Chlorocebus sabaeus PLEKHA6 Pleckstrin homology domain containing A6 [A0A0D9RPV1]

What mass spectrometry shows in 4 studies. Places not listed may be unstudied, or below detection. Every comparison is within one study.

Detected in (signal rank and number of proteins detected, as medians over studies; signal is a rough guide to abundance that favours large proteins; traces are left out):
• Vero E6 cells; no. 2400 of 5100 (2 studies, 2200 to 2600)
• Vero E6 cells (Chlorocebus sabaeus with Severe acute respiratory syndrome coronavirus 2); no. 2500 of 4400 (3 studies, 1800 to 2800)
• COS-7 cells; no. 5100 of 7900 (1 study)